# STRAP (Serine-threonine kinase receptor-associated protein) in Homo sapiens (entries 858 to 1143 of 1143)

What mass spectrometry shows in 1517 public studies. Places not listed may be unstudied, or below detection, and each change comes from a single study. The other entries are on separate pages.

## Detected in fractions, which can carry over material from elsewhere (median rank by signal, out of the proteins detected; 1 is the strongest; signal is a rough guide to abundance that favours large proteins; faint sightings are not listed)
HEK293 cells, soluble fraction; no. 240 of 4300 (1 study)
HEK293F cells, cytosol; no. 200 of 2900 (1 study)
HEK293F cells, cytoplasm; no. 310 of 5700 (1 study)
HEK293T cells, microsomes; no. 330 of 6400 (1 study)
LS1034 cells, culture medium; no. 320 of 5700 (1 study)
BEAS-2B cells, nucleus; no. 270 of 3600 (1 study)
brain microvascular endothelial cells, culture medium; no. 180 of 1700 (1 study)
fibroblasts, cytosol (Homo sapiens with Murine respirovirus); no. 360 of 5900 (1 study)
HEK293 cells, polysome fractions 9-10; no. 260 of 2900 (1 study)
HUVEC, culture medium; no. 270 of 3100 (1 study)
fibroblasts, cytosol; no. 380 of 6100 (1 study)
NCI-H2081 cells, culture medium; no. 190 of 1400 (1 study)
HEK293F cells, sucrose cushion pellet; no. 230 of 2000 (1 study)
K562 cells, lysosomal insoluble fraction; no. 320 of 3600 (1 study)
HIPEC cells, extracellular vesicles (Homo sapiens with Human betaherpesvirus 5); no. 270 of 2300 (1 study)
HBEC34-KT cells, culture medium; no. 210 of 1400 (1 study)
LoVo cells, extracellular vesicles; no. 250 of 2000 (1 study)
bone marrow, extracellular vesicles; no. 180 of 950 (1 study)
1411H cells, culture medium; no. 190 of 990 (1 study)
BEAS-2B cells, cytoplasm; no. 370 of 3800 (1 study)
H1703 cells, culture medium; no. 210 of 1100 (1 study)
C-33 A cells, cytoplasm; no. 310 of 2300 (1 study)
Huh7 cells, cytoplasm; no. 500 of 5700 (1 study)
angular gyrus, sarkosyl-insoluble fraction; no. 570 of 7500 (1 study)
U937 cells, culture medium; no. 300 of 2100 (1 study)
frontal cortex, sarkosyl-insoluble fraction; no. 310 of 2100 (1 study)
MDA-MB-231 cells, cytosol; no. 440 of 4200 (1 study)
HEK293 cells, Sarkosyl-soluble fraction; no. 400 of 3300 (1 study)
WI-26 fibroblasts, culture medium; no. 310 of 2000 (1 study)
MT-2 cells, culture medium (Homo sapiens with human T-lymphotropic virus 1); no. 200 of 830 (1 study)
Caco-2 cells, culture medium; no. 320 of 2100 (2 studies, 64 to 580)
retina, lysis buffer extract; no. 470 of 4400 (1 study)
keratinocytes, integrin adhesion complexes; no. 270 of 1500 (1 study)
HIPEC cells, extracellular vesicles; no. 340 of 2200 (1 study)
HEK293 cells, polysome fractions 11-20; no. 350 of 2300 (1 study)
HCT116 cells, cytoplasm; no. 400 of 3000 (2 studies, 380 to 420)
A431 cells, culture medium; no. 250 of 1100 (1 study)
MDA-MB-231 cells, culture medium; no. 390 of 2800 (2 studies, 370 to 400)
fibroblasts, culture medium; no. 310 of 1700 (1 study)
apoptotic bodies, extracellular vesicles; no. 350 of 2200 (1 study)
MIHA cells, extracellular vesicles; no. 310 of 1800 (1 study)
myotubes, culture medium; no. 370 of 2500 (1 study)
breast adipose tissue, extracellular vesicles; no. 360 of 2300 (1 study)
H522 cells, culture medium; no. 270 of 1300 (1 study)
SK-OV-3 cells, extracellular vesicles; no. 260 of 1200 (1 study)
MEG-01 cells, secretome; no. 370 of 2300 (1 study)
pancreatic ductal adenocarcinoma cells, secretome; no. 430 of 3100 (1 study)
dental pulp stem cells, culture medium; no. 370 of 2300 (1 study)
MIA PaCa-2 cells, culture medium; no. 400 of 2600 (2 studies, 380 to 410)
HCC4018 cells, culture medium; no. 300 of 1500 (1 study)
trophectoderm stem cells, nanovesicles; no. 360 of 2100 (1 study)
SUIT-2 cells, culture medium; no. 350 of 1900 (1 study)
HEK293T cells, culture medium; no. 320 of 1600 (1 study)
LAPC-4 cells, extracellular vesicles; no. 620 of 5600 (1 study)
LoVo cells, culture medium; no. 380 of 2100 (1 study)
H1975 cells, culture medium; no. 290 of 1200 (1 study)
brain, sarkosyl-insoluble fraction; no. 420 of 2500 (1 study)
brain microvascular endothelial cells, extracellular vesicles; no. 330 of 1500 (1 study)
PANC-1 cells, culture medium; no. 450 of 2800 (1 study)
HCT116 cells, culture medium; no. 420 of 2400 (2 studies, 380 to 460)
hippocampus, lysis buffer extract; no. 560 of 4300 (1 study)
HUVEC, extracellular matrix deposit; no. 350 of 1700 (1 study)
U2OS cells, mitochondrial membranes; no. 520 of 3600 (1 study)
iPSC-derived cortical neurons, insoluble fraction; no. 490 of 3200 (1 study)
stem cells from human exfoliated deciduous teeth, culture medium; no. 400 of 2100 (1 study)
Jurkat cells, extracellular vesicles; no. 480 of 3100 (2 studies, 300 to 670)
THP-1 cells, culture medium; no. 390 of 2000 (1 study)
primary NK cells, extracellular vesicles; no. 370 of 1700 (1 study)
cerebral cortex, insoluble fraction; no. 310 of 1200 (1 study)
kidney organoids, cellular fraction; no. 580 of 4100 (1 study)
COLO 205 cells, extracellular vesicles; no. 420 of 2100 (1 study)
fetal cortex cerebroids, cellular CHAPS-soluble fraction; no. 480 of 2700 (1 study)
AC16 cells, extracellular vesicles; no. 410 of 2000 (1 study)
MDA-MB-468 cells, culture medium; no. 450 of 2400 (1 study)
brain microvascular endothelial cells, extracellular vesicles (Homo sapiens with Escherichia coli); no. 320 of 1200 (1 study)
lung cancer cell lines, culture medium; no. 600 of 4100 (1 study)
SW480 cells, culture medium; no. 560 of 3700 (2 studies, 520 to 610)
bone marrow mesenchymal stromal cells, culture medium; no. 420 of 1900 (1 study)
HEK293T cells, extracellular vesicles; no. 440 of 2100 (3 studies, 430 to 520)
K562 cells, NP-40-soluble fraction; no. 700 of 5400 (1 study)
HNSCC cell lines, culture medium; no. 520 of 3000 (1 study)
iPSC-derived astrocytes, extracellular vesicles (Homo sapiens with JC polyomavirus); no. 580 of 3600 (1 study)
Man-13 embryonic stem cells, culture medium; no. 460 of 2300 (1 study)
virions (Zaire ebolavirus with Homo sapiens); no. 560 of 3300 (1 study)
BLaER1 cells, chromatin; no. 670 of 4800 (1 study)
substantia nigra pars compacta, neuromelanin granules; no. 330 of 1200 (1 study)
HEK293T cells, FUS droplets; no. 470 of 2400 (1 study)
PC-3 cells, membranes; no. 650 of 4600 (1 study)
MDA-MB-231 cells, extracellular vesicles; no. 440 of 2000 (1 study)
SW480 cells, extracellular vesicles; no. 440 of 2000 (1 study)
HEK293 cells, nucleoplasm; no. 600 of 3700 (2 studies, 310 to 880)
iPSC-derived astrocytes, extracellular vesicles; no. 590 of 3600 (1 study)
DiFi cells, extracellular nanoparticles; no. 360 of 1300 (1 study)
induced pluripotent stem cells, culture medium; no. 400 of 1600 (1 study)
A549 cells, culture medium; no. 540 of 2900 (2 studies, 410 to 680)
trophectoderm stem cells, extracellular vesicles; no. 490 of 2300 (1 study)
16HBE14o- cells, microvesicles; no. 630 of 3800 (1 study)
DOK cells, migrasomes; no. 490 of 2300 (1 study)
HCT116 cells, extracellular vesicles; no. 440 of 1800 (1 study)
pancreatic cancer cell lines, culture medium; no. 670 of 4100 (1 study)
BxPC-3 cells, culture medium; no. 520 of 2600 (1 study)
COLO 205 cells, culture medium; no. 500 of 2200 (1 study)
glioblastoma cells, culture medium; no. 510 of 2300 (2 studies, 470 to 540)
breast cancer cell lines, culture medium; no. 400 of 1500 (1 study)
iPSC-derived astrocytes, culture medium; no. 600 of 3100 (1 study)
pancreatic stellate cells, culture medium; no. 490 of 2100 (1 study)
K562 cells, lysosomes; no. 650 of 3700 (1 study)
HCT116 cells, nucleus; no. 580 of 2900 (2 studies, 510 to 660)
HPDE cells, culture medium; no. 480 of 2000 (1 study)
Jurkat cells, nucleus; no. 480 of 1900 (1 study)
cerebral cortex, synaptoneurosomes; no. 830 of 5400 (1 study)
HS-5 cells, culture medium; no. 500 of 1900 (1 study)
platelets, secretome; no. 500 of 1900 (1 study)
breast fibroblasts, extracellular vesicles; no. 500 of 1900 (1 study)
colorectal cancer cell lines, culture medium; no. 740 of 4100 (1 study)
MOLM-14 cells, extracellular vesicles; no. 620 of 2800 (1 study)
A549 cells, early endosomes (Homo sapiens with Influenza A virus); no. 1000 of 7400 (1 study)
blood plasma, extracellular vesicles; no. 480 of 1700 (2 studies, 240 to 730)
engineered vascular tissue, ECM-enriched extract (guanidine); no. 1100 of 7800 (1 study)
HT-29 cells, culture medium; no. 560 of 2200 (1 study)
colorectal cancer organoids, culture medium; no. 730 of 3700 (1 study)
HD-MB03 cells, nucleus; no. 560 of 2200 (1 study)
KE-37 cells, centrosomes; no. 660 of 3000 (1 study)
MIA PaCa-2 cells, membranes; no. 580 of 2300 (1 study)
RKO cells, culture medium; no. 580 of 2200 (1 study)
cancer-associated fibroblasts, culture medium; no. 790 of 4100 (1 study)
fetal cortex cerebroids, soluble ECM fraction; no. 660 of 2800 (1 study)
KBM-7 cells, chromatin; no. 710 of 3200 (1 study)
SiHa cells, cytoplasm; no. 580 of 2200 (1 study)
NB-EBC1 cells, plasma membrane; no. 890 of 5000 (1 study)
HT-29 cells, extracellular vesicles; no. 610 of 2300 (1 study)
umbilical vein endothelial cells, mitochondria (Homo sapiens with Acinetobacter baumannii); no. 640 of 2600 (1 study)
Huh7 cells, nucleus; no. 820 of 4200 (1 study)
engineered vascular tissue, soluble extract; no. 1100 of 8100 (1 study)
HEK293F cells, microsomes; no. 760 of 3500 (1 study)
virions (Human betaherpesvirus 5 with Homo sapiens); no. 620 of 2300 (2 studies, 520 to 730)
kidney organoids, extracellular matrix; no. 780 of 3500 (1 study)
HEK293 cells, mitochondria; no. 1000 of 5600 (2 studies, 880 to 1100)
A549 cells, late endosomes (Homo sapiens with Influenza A virus); no. 1100 of 7200 (1 study)
MCF-7 cells, extracellular vesicles; no. 650 of 2300 (2 studies, 520 to 780)
RPE1 cells, chromatin; no. 930 of 4600 (1 study)
seminal plasma, extracellular vesicles; no. 650 of 2200 (1 study)
HEK293F cells, nucleus; no. 990 of 5100 (1 study)
MDA-MB-231 cells, nucleus; no. 970 of 4600 (1 study)
16HBE14o- cells, microvesicles (Homo sapiens with Mycobacteroides abscessus); no. 970 of 4500 (1 study)
hippocampus, RIPA buffer extract; no. 930 of 4200 (1 study)
ASC52telo cells, extracellular vesicles; no. 880 of 3700 (1 study)
induced pluripotent stem cells, mitochondria-enriched membranes; no. 840 of 3300 (1 study)
fibroblasts, organelles (Homo sapiens with Murine respirovirus); no. 1200 of 6700 (1 study)
vascular smooth muscle cells, extracellular vesicles; no. 920 of 3900 (1 study)
HCT116 cells, membranes; no. 920 of 3800 (1 study)
spinal cord, synaptoneurosomes; no. 1100 of 5500 (1 study)
cerebral cortex, microvessels; no. 1200 of 6100 (1 study)
H1299 cells, nuclear inclusions; no. 890 of 3300 (1 study)
fibroblasts, organelles; no. 1300 of 6700 (1 study)
angular gyrus, Sarkosyl-soluble fraction; no. 990 of 4000 (1 study)
retina, RIPA buffer extract; no. 1100 of 4600 (1 study)
U2OS cells, mitochondria-enriched membranes; no. 980 of 3900 (1 study)
rhabdomyosarcoma cells, membranes; no. 1100 of 4500 (1 study)
NGP cells, plasma membrane; no. 1200 of 5500 (1 study)
foreskin fibroblasts, cytoplasm; no. 1200 of 5900 (1 study)
neuroblastoma xenograft, plasma membrane; no. 1100 of 4300 (1 study)
fibroblasts, mitochondria-enriched membranes; no. 900 of 3100 (1 study)
brain white matter, myelin; no. 1100 of 4600 (1 study)
white matter, extracellular vesicles; no. 1000 of 3500 (1 study)
NBL-S cells, plasma membrane; no. 1200 of 4800 (1 study)
IMR-90 cells, insoluble fraction; no. 1500 of 7300 (1 study)
fibroblasts, nucleus; no. 1500 of 6600 (1 study)
SK-N-BE(2)-C cells, plasma membrane; no. 1300 of 4900 (1 study)
iPSC-derived cardiac fibroblast matrix, decellularized extracellular matrix; no. 1500 of 5700 (1 study)
NLF cells, plasma membrane; no. 1300 of 4300 (1 study)
HEK293 cells, chromatin; no. 1300 of 4500 (1 study)
fibroblasts, nucleus (Homo sapiens with Murine respirovirus); no. 1600 of 6600 (1 study)

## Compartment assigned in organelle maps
cytosol; HFFF2 cells, THP-1 cells, iNeurons, HaCaT cells, iPSC-CMs
cytoplasm; MRC-5 cells, fibroblasts

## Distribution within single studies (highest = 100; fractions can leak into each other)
SUM149PT cells 100, BT-20 cells 90, HCC38 cells 86, T47D cells 82, down to MCF7 cells 55
liver sinusoidal endothelial cells 100, hepatic stellate cells 89, Kupffer cells 50, hepatocytes 31
HEL92.1.7 cells 100, PL-21 cells 100, UT-7 cells 91, SIG-M5 cells 91, down to KG-1a cells 48
MIA PaCa-2 cells 100, PL45 cells 90, Hs 766T cells 70, AsPC-1 cells 40
2102Ep cells 100, embryonic stem cells 53, foreskin fibroblasts 30
PLC/PRF/5 cells 100, HLF cells 99, HLE cells 99, HuH-6 cells 94, down to HuH-1 cells 40
BLM cells 100, SK-MEL-2 cells 91, A431 cells 88, SK-MEL-147 cells 85, down to MCF7 cells 40
SW1990 cells 100, MIA PaCa-2 cells 56, HPAC cells 48, Panc 10.05 cells 47, down to PANC-1 cells 33
PLC/PRF/5 cells 100, HLF cells 99, HLE cells 99, Huh-6 cells 94, down to HuH-1 cells 40
ES-2 cells 100, JHOC-5 cells 96, A2780 cells 70, NIH:OVCAR-3 cells 68, down to CaOV3 cells 45
bone marrow reticulocytes 100, reticulocytes 56
fractions of HEK293T cells: microsomes 100, whole 93, REEP5-positive ER membrane vesicles 44
fractions of HEK293T cells: microsomes 100, whole 84, SEC61b-positive ER membrane vesicles 39
fractions of MDA-MB-231 cells: small extracellular vesicles 100, blebbisomes 48, motile vesicles 42, large extracellular vesicles 33

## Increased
human 22Rv1 prostate cancer cells | PeS-9 (4 µM, 48 h) vs DMSO vehicle | 1.8-fold (n=3)
primary B cells isolated from human peripheral blood and cultured | EBV infection (2 days) vs uninfected | 1.8-fold (n=3)
primary B cells isolated from human peripheral blood and cultured | EBV infection (4 days) vs uninfected | 2.1-fold (n=3)
primary B cells isolated from human peripheral blood and cultured | EBV infection (7 days) vs uninfected | 2.1-fold (n=3)
primary B cells isolated from human peripheral blood and cultured | EBV infection (14 days) vs uninfected | 1.9-fold (n=3)
primary B cells isolated from human peripheral blood and cultured | EBV infection (28 days) vs uninfected | 1.9-fold (n=3)
blood plasma fractions of elderly patients after depletion of abundant proteins | activated platelet-rich plasma vs platelet-poor plasma | 2.1-fold (n=32)
human bone marrow reticulocytes vs human circulating reticulocytes isolated from peripheral blood | bone marrow (immature) reticulocytes vs circulating reticulocytes | 1.6-fold (n=4)
human Calu-3 cells | SARS-CoV-2 infection (24 h) vs mock | 1.9-fold (n=3)
primary chronic lymphocytic leukemia B cells from peripheral blood of patients, cultured ex vivo | 48 h after BCR stimulation vs before stimulation | 1.8-fold (n=6)
primary chronic lymphocytic leukemia B cells from peripheral blood of patients, cultured ex vivo | 96 h after BCR stimulation vs before stimulation | 2.2-fold (n=6)
day-12 induced neurons derived from human H9 embryonic stem cells | ATG12 knockout vs wild type | 1.3-fold (n=3)
human induced pluripotent stem cells 201B7 vs human dermal fibroblasts HDF1388 in culture | iPSC 201B7 vs parental dermal fibroblasts | 1.5-fold (n=3)
human K029A melanoma cells | chronic BRAF-inhibitor resistant vs parental, both DMSO-treated | 1.3-fold (n=3)
RIPA-insoluble protein fraction of human liver tissue | severe alcohol-related hepatitis vs alcohol-related cirrhosis | 1.8-fold (n=11)
laser-microdissected cells from formalin-fixed prostate tissue of a patient with signet ring cell carcinoma | signet ring carcinoma cells vs non-cancerous epithelial cells | 1.5-fold (n=3)
human induced pluripotent stem cell-derived retinal pigment epithelium monolayers | 12 h after enzymatic dissociation vs undissociated monolayer | 1.4-fold (n=3)
human induced pluripotent stem cell-derived retinal pigment epithelium monolayers | 48 h after enzymatic dissociation vs undissociated monolayer | 1.7-fold (n=3)
human CAPN2-knockout THP-1 cells | PMA (24 h) vs untreated, in CAPN2 knockout cells | 1.9-fold (n=4)

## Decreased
human bone marrow-derived mesenchymal stromal cells expanded in culture | adipogenic differentiation (14 days) vs undifferentiated | 2-fold (n=5)
human CHLA-25 Ewing sarcoma cells with doxycycline-inducible EWSR1-ERG shRNA | doxycycline-induced EWSR1-ERG knockdown vs untreated | 1.6-fold (n=3)
10-week cortical organoids differentiated from human induced pluripotent stem cells vs human induced pluripotent stem cells (UCLiOO017-A-1 line) | cortical organoids (BrainPhys medium) vs undifferentiated iPSCs | 1.6-fold (n=3)
human neocortex-derived neuroepithelial stem cell cultures | 30 days of differentiation vs undifferentiated stem cells | 1.9-fold (n=3)
human neocortex-derived neuroepithelial stem cell cultures | 60 days of differentiation vs undifferentiated stem cells | 2.1-fold (n=3)
human neocortex-derived neuroepithelial stem cell cultures | 90 days of differentiation vs undifferentiated stem cells | 2-fold (n=3)
human neocortex-derived neuroepithelial stem cell cultures | 120 days of differentiation vs undifferentiated stem cells | 1.8-fold (n=2)
conditioned medium of human DiFi colorectal cancer cells | 3D bioreactor vs 2D plate culture, exomeres | 5.8-fold (n=3)
embryoid bodies differentiated from human H9 embryonic stem cells vs human H9 embryonic stem cells | embryoid body differentiation vs undifferentiated stem cells | 1.4-fold (n=3)
embryoid bodies differentiated from human HS980 embryonic stem cells vs human HS980 embryonic stem cells | embryoid body differentiation vs undifferentiated stem cells | 1.4-fold (n=3)
human HEK293 cells | MRPS31 knockout vs wild type | 1.7-fold (n=4)
human hematopoietic stem cells cultured ex vivo | day 11 vs day 7 of culture | 3.1-fold (n=4)
human induced pluripotent stem cells undergoing hepatogenic differentiation | day 12 of hepatogenic differentiation vs day 0 undifferentiated | 2.2-fold (n=4)
human induced pluripotent stem cells undergoing hepatogenic differentiation | day 12 of HC3X differentiation vs day 0 undifferentiated | 2.3-fold (n=4)
human induced pluripotent stem cells undergoing hepatogenic differentiation | day 20 of HC3X differentiation vs day 0 undifferentiated | 2.1-fold (n=4)
human HMC3 microglial cells | Torin2 (24 h) vs DMSO | 1.6-fold (n=3)
human imBMEP-A immortalized bone marrow erythroid progenitor cells | day 7 vs day 0 of differentiation | 3.5-fold (n=8)
induced hepatocytes differentiated from human iPSCs in culture vs human induced pluripotent stem cells | induced hepatocytes vs iPSCs, both control | 1.8-fold (n=5)
human hiPSC-derived Ngn2-induced neurons vs human hiPSCs | Ngn2-induced neurons (18 days) vs hiPSCs | 2.5-fold (n=2)
H9 human embryonic stem cells differentiating into induced neurons by NGN2 induction | day 2 vs day 0 of neuronal differentiation | 1.4-fold (n=2)
H9 human embryonic stem cells differentiating into induced neurons by NGN2 induction | day 4 vs day 0 of neuronal differentiation | 1.7-fold (n=2)
H9 human embryonic stem cells differentiating into induced neurons by NGN2 induction | day 6 vs day 0 of neuronal differentiation | 1.9-fold (n=2)
H9 human embryonic stem cells differentiating into induced neurons by NGN2 induction | day 8 vs day 0 of neuronal differentiation | 1.6-fold (n=2); this study has 2 more such comparisons
human iPSC-derived cells carrying doxycycline-inducible NGN2, cultured feeder-free | day 7 of neuronal induction vs undifferentiated iPSCs | 1.7-fold (n=3)
human iPSC-derived cells carrying doxycycline-inducible NGN2, cultured feeder-free | day 14 of neuronal induction vs undifferentiated iPSCs | 1.9-fold (n=3)
infrarenal abdominal aorta tissue from human adults | aneurysm tissue without thrombus vs control aorta | 1.5-fold (n=5)
human induced pluripotent stem cells differentiated into keratinocytes in culture | day 17 of differentiation vs day 0 | 1.6-fold (n=5)
human KOLF2.1J iPSCs differentiated into neurons in culture | day 7 of neuronal differentiation vs undifferentiated iPSCs | 1.5-fold (n=5)
human NGN3-inducible iPSC-derived neurons (NGN3m line) differentiated in culture | day 5 vs day 0 of doxycycline-induced NGN3 differentiation | 2-fold (n=3)
human NGN3-inducible iPSC-derived neurons (NGN3m line) differentiated in culture | day 5 vs day 3 of doxycycline-induced NGN3 differentiation | 1.6-fold (n=3)
human Ff-I01 iPSCs differentiated into hepatocyte-like cells in 2D culture | day 4 of differentiation vs day 0 iPSCs | 1.5-fold (n=2)
human Ff-I01 iPSCs differentiated into hepatocyte-like cells in 2D culture | day 7 of differentiation vs day 0 iPSCs | 2.5-fold (n=3)
human Ff-I01 iPSCs differentiated into hepatocyte-like cells in 2D culture | day 9 of differentiation vs day 0 iPSCs | 2.3-fold (n=3)
human Ff-I01 iPSCs differentiated into hepatocyte-like cells in 2D culture | day 11 of differentiation vs day 0 iPSCs | 2.5-fold (n=3); this study has 3 more such comparisons
immortalized human KM155C25 skeletal muscle satellite cells | differentiation day 1 (24 h) vs proliferating myoblasts (day -1) | 1.3-fold (n=3)
human MCF7 breast cancer cells | long-term estrogen-deprived (LTED) cells in their own estrogen-free medium vs parental cells in normal medium | 1.5-fold (n=3)
human MDA-MB-231 breast cancer cells | palbociclib (7 days) vs DMSO, in serum-containing medium | 1.3-fold (n=2)
WHO grade I meningioma tumour tissue from patients | formalin-fixed paraffin-embedded vs fresh frozen preservation | 1.5-fold (n=8)
culture supernatant of human N/TERT keratinocytes grown on fibronectin | HPV8-E7 wild type vs empty vector | quantified only in empty vector (n=6)
human PaTu-8902 pancreatic cancer cells | 500 nM brequinar (7 days) vs DMSO | 1.6-fold (n=3)
human PaTu-8902 pancreatic cancer cells | 5 uM brequinar (7 days) vs DMSO | 1.3-fold (n=3)
human ReNcell neural stem cells differentiated into neurons | day 18 vs day 0 of neuronal induction, 2D culture | 1.5-fold (n=2)
human SEM B-cell acute lymphoblastic leukemia cells carrying an auxin-inducible degron on CTCF | CTCF degradation by IAA (48 h) vs untreated | 1.3-fold (n=3)
human SH-SY5Y neuroblastoma cells | retinoic acid in 10% FBS for 6 days vs undifferentiated | 1.8-fold (n=3)
human SH-SY5Y neuroblastoma cells | retinoic acid then retinoic acid plus TPA in 10% FBS for 6 days vs undifferentiated | 1.7-fold (n=3)
human SH-SY5Y neuroblastoma cells | retinoic acid in 3% FBS for 6 days vs undifferentiated | 1.7-fold (n=3)
human SW620 colorectal cancer cells | oxaliplatin vs untreated, both with OGT knockdown | 1.5-fold (n=3)
human SW620 colorectal adenocarcinoma cells vs human SW480 colorectal adenocarcinoma cells | SW620 vs SW480 cells | 1.3-fold (n=3)
formalin-fixed paraffin-embedded testis biopsies from men with azoospermia | Sertoli cell only syndrome vs obstructive azoospermia with normal spermatogenesis | 2.1-fold (n=9)

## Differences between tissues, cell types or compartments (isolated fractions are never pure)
Homo sapiens | embryonal carcinoma cells vs foreskin fibroblasts | 3.4-fold higher (n=3)
Homo sapiens | primary adipocytes vs stromal vascular fraction | 1.7-fold higher (n=7)
Homo sapiens CD4+ T cells | nucleus vs cytosol, resting cells | 4.5-fold lower (n=3)
Homo sapiens CD4+ T cells | membrane/organelle fraction vs cytosol, resting cells | 2.6-fold lower (n=3)
cortical brain tissue of healthy adult humans | isolated cerebral vessels vs bulk cortical tissue | 2.7-fold lower (n=4)
conditioned medium of human DiFi colorectal cancer cells | supermeres vs extracellular vesicle pellet, 2D culture | 3.7-fold lower (n=3)
Homo sapiens | embryonic stem cells vs foreskin fibroblasts | 1.8-fold higher (n=3)
laser-capture microdissected formalin-fixed lung tissue from humans | fibroblastic foci vs IPF alveoli | 3.2-fold higher (n=12)
Homo sapiens | fibroblasts vs iPSCs | 1.3-fold lower (n=3)
Homo sapiens foreskin fibroblasts | nuclear vs cytoplasmic fraction, mock-infected | 2.3-fold lower (n=3)
Homo sapiens HEK293F cells | nuclear fraction vs cytoplasmic fraction | 3.2-fold lower (n=4)
Homo sapiens | hepatic stellate cells vs hepatocytes | 3-fold higher (n=3)
Homo sapiens | HT-29 cells vs iPSCs | 1.3-fold higher (n=3)
Homo sapiens | Huh-7 Lunet hepatoma cells vs HEK293 cells | 1.9-fold lower (n=4)
Homo sapiens | liver sinusoidal endothelial cells vs hepatocytes | 3.2-fold higher (n=3)
Homo sapiens | MCF-7 vs HEK293 cells | 2.3-fold lower (n=3)
extracellular vesicles from human MDA-MB-231 breast cancer cells | MoVes vs small EVs | 2.2-fold lower (n=3)
human neural stem cells | nucleus vs cytosol | 1.6-fold lower (n=4)
Homo sapiens | hSYN1::dTomato+ neurons vs SOX2::EGFP+ progenitors at day 90 | 1.3-fold higher (n=3)
human SW480 colorectal cancer cells | small extracellular vesicles vs cell lysate | 2.8-fold lower (n=3)
human SW480 colorectal cancer cells | large extracellular vesicles vs cell lysate | 2.2-fold lower (n=3)
human SW620 colorectal cancer cells | small extracellular vesicles vs cell lysate | 5.5-fold lower (n=3)
human SW620 colorectal cancer cells | large extracellular vesicles vs cell lysate | 2.2-fold lower (n=3)

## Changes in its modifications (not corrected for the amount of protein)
K100 acetylation (Q9Y3F4): human HAP1 cells | HDAC3 knockout with catalytically inactive HDAC3 vs wild type | 1.8-fold lower (n=3)
K122 acetylation (Q9Y3F4): human HAP1 cells | HDAC3 knockout with catalytically inactive HDAC3 vs wild type | 1.4-fold lower (n=3)
K164 acetylation (Q9Y3F4): human HAP1 cells | MS-275 (3 µM, 24 h) vs untreated | 1.3-fold higher (n=3)
S335 and/or S338 phosphorylation (Q9Y3F4): human 59M ovarian cancer cells | CT45 siRNA vs control siRNA, untreated | 1.7-fold lower (n=4)
S335 and/or S338 phosphorylation (Q9Y3F4): human retinal pigment epithelial cells | USP7 inhibitor (2 h) vs untreated | 1.7-fold higher (n=3)
S335 and/or S338 phosphorylation (Q9Y3F4): human retinal pigment epithelial cells | okadaic acid vs untreated | 1.8-fold higher (n=3)